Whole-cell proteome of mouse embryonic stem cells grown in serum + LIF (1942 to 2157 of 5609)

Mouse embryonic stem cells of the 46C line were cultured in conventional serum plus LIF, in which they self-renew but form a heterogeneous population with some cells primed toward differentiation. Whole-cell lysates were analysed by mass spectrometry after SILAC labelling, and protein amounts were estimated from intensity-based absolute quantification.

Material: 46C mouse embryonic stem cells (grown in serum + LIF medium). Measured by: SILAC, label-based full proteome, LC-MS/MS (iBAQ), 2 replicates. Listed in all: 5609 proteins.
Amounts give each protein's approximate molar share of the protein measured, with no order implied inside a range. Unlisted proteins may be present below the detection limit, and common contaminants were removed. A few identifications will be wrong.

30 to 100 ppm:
Acaca (Acetyl-CoA carboxylase 1); Adi1 (Acireductone dioxygenase); Adprs (ADP-ribosylhydrolase ARH3); Aebp2 (Zinc finger protein AEBP2); Agps (Alkyldihydroxyacetonephosphate synthase, peroxisomal); Aimp2 (Aminoacyl tRNA synthase complex-interacting multifunctional protein 2); Aldh4a1 (Delta-1-pyrroline-5-carboxylate dehydrogenase, mitochondrial); Anxa4 (Annexin A4); Ap1b1 (AP-1 complex subunit beta-1); Ap1g1 (AP-1 complex subunit gamma-1); Ap3d1 (AP-3 complex subunit delta-1); Arhgef1 (Rho guanine nucleotide exchange factor 1); Arhgef2 (Rho guanine nucleotide exchange factor 2); Arih2 (E3 ubiquitin-protein ligase ARIH2); Asph (Aspartyl/asparaginyl beta-hydroxylase).
Atp6v1h (V-type proton ATPase subunit H); Atxn7l3b (Ataxin-7-like protein 3B); Bacc1 (BPTF-associated chromatin complex component 1); Bak1 (Bcl-2 homologous antagonist/killer); Bcam (Basal cell adhesion molecule); Cab39l (Calcium-binding protein 39-like); Capg (Macrophage-capping protein); Cbfb (Core-binding factor subunit beta); Ccdc47 (PAT complex subunit CCDC47); Cdc27 (Cell division cycle protein 27 homolog); Cdc40 (Pre-mRNA-processing factor 17); Cdk5rap3 (CDK5 regulatory subunit-associated protein 3); Cenph (Centromere protein H); Chaf1b (Chromatin assembly factor 1 subunit B); Chchd5 (Coiled-coil-helix-coiled-coil-helix domain-containing protein 5).
Cldn4 (Claudin-4); Clpx (ATP-dependent clpX-like chaperone, mitochondrial); Cnn2 (Calponin-2); Coil (Coilin); Commd6 (COMM domain-containing protein 6); Cpsf3 (Cleavage and polyadenylation specificity factor subunit 3); Cpsf4 (Cleavage and polyadenylation specificity factor subunit 4); Crlf3 (Cytokine receptor-like factor 3); Crocc (Rootletin); Ctnnbip1 (Beta-catenin-interacting protein 1); Dbt (Lipoamide acyltransferase component of branched-chain alpha-keto acid dehydrogenase complex, mitochondrial); Dcun1d5 (DCN1-like protein 5); Ddx24 (ATP-dependent RNA helicase DDX24); Ddx4 (ATP-dependent RNA helicase DDX4); Ddx52 (Probable ATP-dependent RNA helicase DDX52).
Dhx30 (ATP-dependent RNA helicase DHX30); Dnm1l (Dynamin-1-like protein); Dnm2 (Dynamin-2); Dnmt3a (DNA (cytosine-5)-methyltransferase 3A); Dock6 (Dedicator of cytokinesis protein 6); Dph5 (Diphthine methyl ester synthase); Dtx2 (Probable E3 ubiquitin-protein ligase DTX2); Elp1 (Elongator complex protein 1); Elp2 (Elongator complex protein 2); Emc1 (ER membrane protein complex subunit 1); Emc6 (ER membrane protein complex subunit 6); Epb41l2 (Band 4.1-like protein 2); Ercc6l (DNA excision repair protein ERCC-6-like); Fblim1 (Filamin-binding LIM protein 1); Fkbp9 (Peptidyl-prolyl cis-trans isomerase FKBP9).
Fntb (Protein farnesyltransferase subunit beta); Gadd45gip1 (Large ribosomal subunit protein mL64); Gigyf2 (GRB10-interacting GYF protein 2); Gins4 (DNA replication complex GINS protein SLD5); Gipc1 (PDZ domain-containing protein GIPC1); Gmppb (Mannose-1-phosphate guanylyltransferase catalytic subunit beta); Gnas (Guanine nucleotide-binding protein G(s) subunit alpha isoforms short); Golph3 (Golgi phosphoprotein 3); Gorasp2 (Golgi reassembly-stacking protein 2); Gpn3 (GPN-loop GTPase 3); Gsr (Glutathione reductase, mitochondrial); Gtf2h5 (General transcription factor IIH subunit 5); Hars2 (Histidine--tRNA ligase, mitochondrial); Heatr3 (HEAT repeat-containing protein 3); Herc4 (Probable E3 ubiquitin-protein ligase HERC4).
Hk1 (Hexokinase-1); Hycc1 (Hyccin); Impact (Protein IMPACT); Itpk1 (Inositol-tetrakisphosphate 1-kinase); Jmjd6 (Bifunctional arginine demethylase and lysyl-hydroxylase JMJD6); Jup (Junction plakoglobin); Katna1 (Katanin p60 ATPase-containing subunit A1); Kdm5b (Lysine-specific demethylase 5B); Kif23 (Kinesin-like protein KIF23); Ktn1 (Kinectin); Lamc1 (Laminin subunit gamma-1); Llgl2 (LLGL scribble cell polarity complex component 2); LRWD1 (Leucine-rich repeat and WD repeat-containing protein 1); Lss (Lanosterol synthase); Mad1l1 (Mitotic spindle assembly checkpoint protein MAD1).
Maff (Transcription factor MafF); Max (Protein max); Me2 (NAD-dependent malic enzyme, mitochondrial); Med20 (Mediator of RNA polymerase II transcription subunit 20); Mis18a (Protein Mis18-alpha); Mmut (Methylmalonyl-CoA mutase, mitochondrial); Mrfap1 (MORF4 family-associated protein 1); Mrpl11 (Large ribosomal subunit protein uL11m); Mrpl13 (Large ribosomal subunit protein uL13m); Mrpl21 (Large ribosomal subunit protein bL21m); Mrpl39 (Large ribosomal subunit protein mL39); Mrpl40 (Large ribosomal subunit protein mL40); Mrpl47 (Large ribosomal subunit protein uL29m); Mrps7 (Small ribosomal subunit protein uS7m); Mtmr9 (Myotubularin-related protein 9).
Mvd (Diphosphomevalonate decarboxylase); Mydgf (Myeloid-derived growth factor); Myo1c (Unconventional myosin-Ic); Myo1e (Unconventional myosin-Ie); Naa38 (N-alpha-acetyltransferase 38, NatC auxiliary subunit); Nae1 (NEDD8-activating enzyme E1 regulatory subunit); Ncstn (Nicastrin); Ndufb9 (NADH dehydrogenase [ubiquinone] 1 beta subcomplex subunit 9); Ndufs8 (NADH dehydrogenase [ubiquinone] iron-sulfur protein 8, mitochondrial); Nfatc2ip (NFATC2-interacting protein); Niban2 (Protein Niban 2); Nit1 (Deaminated glutathione amidase); Nrdc (Nardilysin); Nubp2 (Cytosolic Fe-S cluster assembly factor NUBP2); Nucks1 (Nuclear ubiquitous casein and cyclin-dependent kinase substrate 1).
Nup160 (Nuclear pore complex protein Nup160); Nup214 (Nuclear pore complex protein Nup214); Nup54 (Nuclear pore complex protein Nup54); Orc2 (Origin recognition complex subunit 2); Orc5 (Origin recognition complex subunit 5); Oxa1l (Mitochondrial inner membrane protein OXA1L); P4ha1 (Prolyl 4-hydroxylase subunit alpha-1); Pals2 (Protein PALS2); Pam16 (Mitochondrial import inner membrane translocase subunit TIM16); Pbk (Lymphokine-activated killer T-cell-originated protein kinase); Pcid2 (PCI domain-containing protein 2); Pdcd2 (Programmed cell death protein 2); Pdcd6 (Programmed cell death protein 6); Pex14 (Peroxisomal membrane protein PEX14); Phf23 (PHD finger protein 23).
Pisd (Phosphatidylserine decarboxylase proenzyme, mitochondrial); Pnpt1 (Polyribonucleotide nucleotidyltransferase 1, mitochondrial); Polr1b (DNA-directed RNA polymerase I subunit RPA2); Polr1e (DNA-directed RNA polymerase I subunit RPA49); Polr1f (DNA-directed RNA polymerase I subunit RPA43); Pomp (Proteasome maturation protein); Pop5 (Ribonuclease P/MRP protein subunit POP5); Ppm1b (Protein phosphatase 1B); Ppp5c (Serine/threonine-protein phosphatase 5); Pqbp1 (Polyglutamine-binding protein 1); Prim1 (DNA primase small subunit); Prmt3 (Protein arginine N-methyltransferase 3); Prpsap1 (Phosphoribosyl pyrophosphate synthase-associated protein 1); Prpsap2 (Phosphoribosyl pyrophosphate synthase-associated protein 2); Psma2 (Proteasome subunit alpha type-2).
Ptcd3 (Small ribosomal subunit protein mS39); Pus7 (Pseudouridylate synthase 7 homolog); Pycr3 (Pyrroline-5-carboxylate reductase 3); Qtrt1 (Queuine tRNA-ribosyltransferase catalytic subunit 1); Rap2b (Ras-related protein Rap-2b); Rbm5 (RNA-binding protein 5); Rela (Transcription factor p65); Rhox5 (Homeobox protein Rhox5); Rilpl1 (RILP-like protein 1); Rpap3 (RNA polymerase II-associated protein 3); Rpf1 (Ribosome production factor 1); Rrbp1 (Ribosome-binding protein 1); Rrp7a (Ribosomal RNA-processing protein 7 homolog A); Sap30 (Histone deacetylase complex subunit SAP30); Sdf4 (45 kDa calcium-binding protein).
Sec23a (Protein transport protein Sec23A); Septin1 (Septin-1); Sgpl1 (Sphingosine-1-phosphate lyase 1); Ska3 (SKA complex subunit 3); Slbp (Histone RNA hairpin-binding protein); Sntb2 (Beta-2-syntrophin); Son (Protein SON); Srpra (Signal recognition particle receptor subunit alpha); Srsf4 (Serine/arginine-rich splicing factor 4); Ss18l2 (SS18-like protein 2); Stx12 (Syntaxin-12); Stx7 (Syntaxin-7); Stx8 (Syntaxin-8); Sumf2 (Inactive C-alpha-formylglycine-generating enzyme 2); Tacc3 (Transforming acidic coiled-coil-containing protein 3).
Taf1 (Transcription initiation factor TFIID subunit 1); Thoc1 (THO complex subunit 1); Thoc6 (THO complex subunit 6 homolog); Thumpd3 (tRNA (guanine(6)-N(2))-methyltransferase THUMP3); Tmed4 (Transmembrane emp24 domain-containing protein 4); Tmem209 (Transmembrane protein 209); Trim24 (Transcription intermediary factor 1-alpha); Trmt1 (tRNA (guanine(26)-N(2))-dimethyltransferase); Trmt5 (tRNA (guanine(37)-N(1))-methyltransferase); Tsr2 (Pre-rRNA-processing protein TSR2 homolog); Txnl4a (Thioredoxin-like protein 4A); Uap1l1 (UDP-N-acetylhexosamine pyrophosphorylase-like protein 1); Uba6 (Ubiquitin-like modifier-activating enzyme 6); Ube2c (Ubiquitin-conjugating enzyme E2 C); Ube3a (Ubiquitin-protein ligase E3A).
Ubxn7 (UBX domain-containing protein 7); Uqcc2 (Ubiquinol-cytochrome c reductase complex assembly factor 2); Uri1 (Unconventional prefoldin RPB5 interactor); Usp15 (Ubiquitin carboxyl-terminal hydrolase 15); Usp28 (Ubiquitin carboxyl-terminal hydrolase 28); Vps26b (Vacuolar protein sorting-associated protein 26B); Vps28 (Vacuolar protein sorting-associated protein 28 homolog); Vrk1 (Serine/threonine-protein kinase VRK1); Wasf2 (Actin-binding protein WASF2); Washc1 (WASH complex subunit 1); Washc3 (WASH complex subunit 3); Wdhd1 (WD repeat and HMG-box DNA-binding protein 1); Wdr44 (WD repeat-containing protein 44); Wdr46 (WD repeat-containing protein 46); Wdtc1 (WD and tetratricopeptide repeats protein 1).
Xpo7 (Exportin-7); Xrn2 (5'-3' exoribonuclease 2); Ythdf3 (YTH domain-containing family protein 3); Zfand6 (AN1-type zinc finger protein 6); Znf428 (Zinc finger protein 428); Zranb2 (Zinc finger Ran-binding domain-containing protein 2).